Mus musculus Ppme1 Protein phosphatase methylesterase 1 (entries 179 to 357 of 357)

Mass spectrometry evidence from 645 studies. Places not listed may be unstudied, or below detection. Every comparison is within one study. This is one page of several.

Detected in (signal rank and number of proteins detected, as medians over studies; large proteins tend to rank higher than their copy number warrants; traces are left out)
- hepatocytes	#2300 of 6600 (3 studies, 1900 to 3700)
- small cell lung cancer cells	#2100 of 5700 (1 study)
- muscle stem cells	#2200 of 5900 (2 studies, 1700 to 2600)
- distal colon	#2200 of 6000 (1 study)
- heart	#1900 of 4500 (21 studies, middle half 1600 to 2200)
- liver endothelial cells	#1800 of 4100 (1 study)
- intestine	#2500 of 7600 (3 studies, 2400 to 2800)
- small intestine	#2300 of 6000 (2 studies, 2100 to 2400)
- cancer-associated fibroblasts	#2200 of 5500 (1 study)
- left ventricle	#2000 of 4900 (4 studies, 1200 to 2600)
- cortical thymic epithelial cells	#1600 of 2900 (1 study)
- synovial fluid cells	#1600 of 3100 (1 study)
- calvaria	#2000 of 4600 (1 study)
- pancreas	#2500 of 7400 (2 studies, 2300 to 2700)
- IMG microglial cells	#2600 of 7700 (2 studies, 2000 to 3100)
- Neuro-2a cells	#2500 of 6900 (3 studies, 1600 to 2600)
- mammary tumor cells	#1500 of 2700 (1 study)
- gonadal adipose tissue	#2400 of 6400 (1 study)
- proximal colon	#2300 of 5900 (1 study)
- reprogrammed hepatocytes	#1800 of 3800 (1 study)
- CLU177 cells	#1900 of 4100 (1 study)
- spinal cord neural stem cells	#2200 of 5400 (1 study)
- CT26 cells	#1400 of 2100 (1 study)
- subcutaneous white adipose tissue	#2300 of 6100 (3 studies, 2300 to 2600)
- NCU10K cells	#1800 of 3600 (1 study)
- naive CD4+ T cells	#1500 of 2300 (2 studies, 1100 to 1900)
- brown adipose tissue	#2100 of 4700 (7 studies, 810 to 3100)
- reticulocytes	#1400 of 2000 (1 study)
- mIMCD-3 cells	#2200 of 5100 (2 studies, 1900 to 2500)
- glomerular endothelial cells	#2000 of 4000 (1 study)
- MEF cells	#2200 of 5100 (1 study)
- peritoneal macrophages	#2600 of 6800 (1 study)
- mini-oocytes	#2400 of 6000 (1 study)
- macrophages	#2300 of 5500 (2 studies, 2000 to 2700)
- ovary	#2600 of 6900 (2 studies, 2200 to 3100)
- superior mesenteric artery	#1600 of 2400 (1 study)
- paw skin	#2600 of 6900 (2 studies, 2600 to 2700)
- bone marrow pro/pre-B cells	#2000 of 4200 (1 study)
- MutuDC cells	#2500 of 6400 (1 study)
- cardiac endothelial cells	#1500 of 2100 (1 study)
- ileum	#2500 of 6100 (1 study)
- BMA3.1A7 cells	#2400 of 5500 (1 study)
- colon epithelial cells	#2700 of 6800 (3 studies, 1200 to 3200)
- muscle satellite cells	#1700 of 2700 (1 study)
- immortalized bone marrow-derived macrophages	#2200 of 4800 (4 studies, 1700 to 3000)
- kidney glomerulus	#3100 of 8800 (1 study)
- BV-2 cells	#2600 of 6200 (3 studies, 2400 to 2800)
- Pfa1 cells	#2100 of 4100 (1 study)
- AML cells	#2500 of 5600 (1 study)
- 3T3-L1 adipocytes	#1800 of 3000 (1 study)
- NIH-3T3 cells	#2300 of 4900 (7 studies, 1800 to 3600)
- iKras PDAC cells	#2400 of 5100 (1 study)
- liver	#2500 of 5700 (50 studies, middle half 2200 to 3000)
- immortalized macrophages	#2400 of 4900 (1 study)
- intestinal organoids	#2500 of 5300 (2 studies, 2400 to 2500)
- fibroblasts	#2700 of 6400 (2 studies, 2600 to 2800)
- Y1 cells	#2000 of 3400 (1 study)
- CGR8 cells	#2600 of 6000 (1 study)
- N9 microglia	#2700 of 6300 (1 study)
- Purkinje cells	#1800 of 2600 (1 study)
- tibialis anterior muscle	#1900 of 3000 (1 study)
- pancreatic cancer cells	#2900 of 7100 (1 study)
- kidney	#2600 of 5800 (20 studies, middle half 2000 to 2800)
- brain endothelial cells	#2300 of 4300 (5 studies, 1500 to 2500)
- T-cell blasts	#2200 of 4100 (1 study)
- muscle-tendon junction	#2000 of 3400 (1 study)
- heart infarct border zone	#1900 of 2900 (1 study)
- epididymal white adipose tissue	#2600 of 5500 (4 studies, 1500 to 3000)
- bone marrow neutrophils	#2300 of 4100 (2 studies, 2300 to 2400)
- circle of Willis	#2300 of 4000 (1 study)
- subcutaneous adipose tissue	#3400 of 8700 (1 study)
- embryonic stem cells	#2600 of 5000 (24 studies, middle half 2100 to 2800)
- alveolar type 2 cells	#2300 of 3700 (1 study)
- marginal zone B cells	#2600 of 4900 (1 study)
- splenic marginal zone B cells	#2600 of 4900 (1 study)
- cortical GFP-negative cells	#2400 of 3900 (2 studies, 2200 to 2600)
- cecum	#2500 of 4200 (1 study)
- gastruloids	#2700 of 5000 (1 study)
- blastocyst	#2500 of 4400 (3 studies, 2500 to 2900)
- visceral adipose tissue	#3600 of 8700 (1 study)
- C2C12 myotubes	#2900 of 5400 (2 studies, 1800 to 3900)
- microglia	#3100 of 6200 (7 studies, 2200 to 4000)
- Hoxb8 progenitor cells	#2700 of 4800 (1 study)
- peritoneal mast cells	#2700 of 4700 (1 study)
- preosteoclasts	#2900 of 5600 (1 study)
- gastric epithelial cells	#2700 of 4400 (1 study)
- alveolar macrophages	#2600 of 4000 (1 study)
- intestinal epithelial cells	#3500 of 7300 (1 study)
- bone marrow monocytes	#2600 of 4100 (1 study)
- gonadal white adipocytes	#3600 of 7600 (1 study)
- sublingual gland	#2600 of 3900 (1 study)
- blood basophils	#2500 of 3700 (1 study)
- submandibular gland	#2600 of 3900 (1 study)
- splenic red pulp macrophages	#3400 of 6400 (1 study)
- Hoxb8-derived neutrophils	#2700 of 3900 (1 study)
- kidney tubules	#3300 of 6100 (2 studies, 3100 to 3500)
- J774A.1 cells	#3400 of 5900 (1 study)
- peritoneal exudate cells	#3100 of 4700 (1 study)
- hippocampal graft (Homo sapiens with Mus musculus)	#5300 of 7600 (1 study)

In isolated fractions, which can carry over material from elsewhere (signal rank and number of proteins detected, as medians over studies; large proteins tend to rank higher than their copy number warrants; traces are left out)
- cerebral cortex, cytosol	#520 of 8200 (1 study)
- hippocampus, cytosol	#620 of 7800 (1 study)
- cortical neurons, membranes	#370 of 2100 (1 study)
- striatum, synaptosomes	#780 of 7800 (1 study)
- cortical neuron neurites, neurites	#660 of 4500 (1 study)
- gastrocnemius muscle, soluble fraction	#650 of 4300 (1 study)
- embryonic fibroblasts, cytoplasm	#460 of 2000 (1 study)
- cortical neuron soma, soma	#860 of 5800 (1 study)
- prefrontal cortex, synaptic membranes	#760 of 3100 (1 study)
- mesothelial cells, cytosol	#900 of 4200 (1 study)
- cortical cultures, culture medium (Mus musculus with Human alphaherpesvirus 1)	#710 of 2600 (1 study)
- cerebral cortex, synaptosomes	#1100 of 6400 (2 studies, 1000 to 1200)
- bone marrow, cytoplasm	#1200 of 7300 (1 study)
- frontal cortex, synaptosomes	#840 of 2800 (1 study)
- small intestinal epithelial cells, cytosol	#1100 of 4900 (1 study)
- cerebral cortex, synaptoneurosomes	#1500 of 8600 (1 study)
- brain microvessels, microvascular fragments	#1600 of 9100 (1 study)
- bone marrow neutrophils, neutrophil extracellular traps (Mus musculus with SFTS virus)	#1200 of 4200 (1 study)
- hippocampus, synaptosomes	#1400 of 5000 (3 studies, 1200 to 1600)
- lung, nuclear extract	#1800 of 7400 (1 study)
- embryonic stem cells, chromatin	#2200 of 7900 (1 study)
- bone marrow, membranes	#2600 of 8900 (1 study)

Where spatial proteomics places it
- cytosol	E14TG2a cells
- cytoplasm	liver

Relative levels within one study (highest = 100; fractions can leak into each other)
- podocytes 100, glomerular endothelial cells 95, mesangial cells 45
- brain 100, liver 36, kidney 29
- thymus 100, spleen 43, lung 13
- 4-cell embryo 100, late 2-cell embryo 96, 8-cell embryo 88, MII oocytes 84, down to blastocyst 35
- cultured microglia 100, BV-2 cells 46, microglia 24
- brain 100, kidney 29, liver 25
- brain 100, skeletal muscle 36, heart 28, stomach 26, down to liver 6
- dorsal spinal cord 100, dorsal root ganglion 63, sciatic nerve 53, paw skin 24
- fractions of 4T1 cells: large extracellular vesicles 100, 2800 g pellet 87, blebbisomes 77, small extracellular vesicles 72, down to motile vesicles 34

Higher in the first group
- secreted proteins in concentrated culture supernatant of mouse 9091 pancreatic cancer cells; trametinib plus nintedanib (3 days) vs untreated: 2× (n=3)
- secreted proteins in concentrated culture supernatant of mouse 9091 pancreatic cancer cells; trametinib plus nintedanib (7 days) vs untreated: 1.7× (n=3)
- splenic CD23+ B cells from mice, purified and stimulated in vitro; TLR9 ligand added vs none, in wild-type B cells stimulated with anti-IgM and anti-CD40: 1.4× (n=4)
- splenic CD23+ B cells from mice, purified and stimulated in vitro; TLR9 ligand added vs none, in Rock1 knockout B cells stimulated with anti-IgM and anti-CD40: 1.4× (n=4)
- mini-gut organoids grown from mouse Lgr5+ intestinal stem cells in Matrigel; differentiated enterocyte-like state (Wnt inhibition with IWP-2) vs crypt-like state (Wnt stimulation with CHIR99021): 1.9× (n=3)
- mini-gut organoids grown in Matrigel from mouse Lgr5+ intestinal stem cells; differentiated (Wnt inhibition, IWP-2) vs crypt-like (Wnt stimulation, CHIR99021): 1.9× (n=3)
- cytoplasmic fraction of livers from 3-month-old C57BL/6 mice; hepatocyte-specific Atg7 knockout vs control: 1.6×
- mouse macrophages in culture; Neisseria OMVs (50 µg/mL, 24 h) vs PBS: 1.6× (n=3)
- oocytes isolated from mouse ovaries; postnatal day 15 vs day 10: 1.6× (n=6)

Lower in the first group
- whole aorta of Srf-floxed mice treated with tamoxifen; smooth muscle Srf knockout vs Cre-negative control: 1.5× (n=6)
- blastocysts from C57BL/6J female x PWK/PhJ male mice, cultured in vitro from 8-cell embryos vs full-grown oocytes of C57BL/6J female mice; blastocyst vs full-grown oocyte: 5× (n=2)
- EpCAM+ colonic epithelial cells sorted from distal colon of C57BL/6 mice; wild-type C. rodentium-attached cells (6 dpi) vs uninfected: 1.3× (n=3)
- EpCAM+ colonic epithelial cells sorted from distal colon of C57BL/6 mice; CRM12 C. rodentium-attached cells (6 dpi) vs uninfected: 1.3× (n=3)
- mouse embryonic fibroblasts and early iPSC colonies during reprogramming with Yamanaka factors; CYLD-deficient vs wild-type, day 3 of reprogramming: 2.3× (n=3)
- mouse embryonic fibroblasts and early iPSC colonies during reprogramming with Yamanaka factors; CYLD-deficient vs wild-type, day 4 of reprogramming: 3× (n=3)
- mouse embryonic fibroblast (MEF) cells; osmotic stress (sucrose 450 mosm/L, 24 h) vs control medium, both mock transfected: 1.7× (n=5)
- oocyte-like cells (mini-oocytes) induced in culture from mouse embryonic stem cells vs fully grown oocytes collected from ovaries of mice; 4F mini-oocytes (day 21) vs in vivo fully grown oocytes: 5.3× (n=3)
- oocyte-like cells (mini-oocytes) induced in culture from mouse embryonic stem cells vs fully grown oocytes collected from ovaries of mice; 8F mini-oocytes (day 21) vs in vivo fully grown oocytes: 4.5× (n=3)
- mouse NIH-3T3 fibroblasts; valinomycin vs vehicle: 2.2× (n=3)
- synaptic membrane fraction from striatum of mice; glutamatergic neuron-specific Fbxo7 knockout vs wild type: 1.8× (n=3)

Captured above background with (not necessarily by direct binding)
- streptavidin pull-downs from medial forebrain bundle of adult mice with APEX2 expressed in dopaminergic neurons; APEX2 labeling vs APEX2-negative control: quantified only in MFB APEX2 (n=4)
- streptavidin pull-downs from ventral midbrain of adult mice with APEX2 expressed in dopaminergic neurons; APEX2 labeling vs APEX2-negative control: quantified only in VM APEX2 (n=4)

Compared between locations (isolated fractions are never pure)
- extracellular vesicles from mouse 4T1 breast cancer cells; MoVes vs small EVs: 1.8× lower (n=3)
- extracellular vesicles from mouse 4T1 breast cancer cells; MoVes vs large EVs: 3.3× lower (n=3)
- Mus musculus; brain capillary fraction vs whole brain lysate: 8.1× lower (n=4)
- Mus musculus; isolated brain endothelial cells vs full brain tissue: 3.6× lower (n=4)
- Mus musculus synaptic membranes; cerebellum vs hippocampus, males: quantified only in cerebellum male (n=4)
- Mus musculus; cerebellum vs frontal cortex: 1.5× lower (n=8)
- Mus musculus; dorsal spinal cord vs dorsal root ganglia: 1.6× higher (n=6)
- Mus musculus; kidney vs brain: 3.5× lower (n=2)
- Mus musculus; kidney vs brain: 3.6× lower (n=2)
- Mus musculus nuclear extract; kidney vs liver, ZT4: 1.7× higher (n=3)
- Mus musculus nuclear extract; kidney vs liver, ZT7: 2.5× higher (n=3)
- Mus musculus; liver vs brain: 2.8× lower (n=2)
- Mus musculus; liver vs brain: 4× lower (n=2)
- Mus musculus nuclear extract; lung vs liver, ZT7: 2.6× higher (n=3)
- Mus musculus; mesangial cells vs endothelial cells: 1.9× lower (n=5)
- mouse neural stem cells; nucleus vs cytosol: 1.7× lower (n=4)
- Mus musculus; epithelial cell-enriched fraction vs whole jejunum tissue: 1.9× lower (n=9)
- Mus musculus; thymus vs spleen: 2× higher (n=3)

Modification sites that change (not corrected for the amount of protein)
- S15 phosphorylation (Q8BVQ5): cultured hippocampal neurons from mouse embryos (DIV21); high KCl (56 mM, 5 min) vs low KCl (5.6 mM, 5 min): 1.4× higher (n=4)
- S243 phosphorylation (Q8BVQ5): mouse Ba/F3 pro-B cells expressing JAK2; JAK2 V617F vs wild-type JAK2, both untreated: 2.6× lower (n=4)
- S243 phosphorylation (Q8BVQ5): mouse Ba/F3 pro-B cells expressing JAK2; EPO vs untreated, wild-type JAK2: 2.6× lower (n=4)
- S243 phosphorylation (Q8BVQ5): brain (anterior left hemisphere) of mice; P301S (PS19) tauopathy model vs wild type: 3.3× lower (n=4)
- S243 phosphorylation (Q8BVQ5): quiescent primary lung fibroblasts from mice, grown to confluence in culture; 32 °C vs 37 °C, both in 350 mOsm/l medium: 2.4× lower (n=2)
- S243 phosphorylation (Q8BVQ5): isolated pancreatic islets of mice; norepinephrine (30 min) vs untreated: 1.3× higher (n=3)
- S25 phosphorylation (Q8BVQ5): cultured hippocampal neurons from mouse embryos (DIV21); high KCl (56 mM, 5 min) vs low KCl (5.6 mM, 5 min): 1.8× higher (n=4)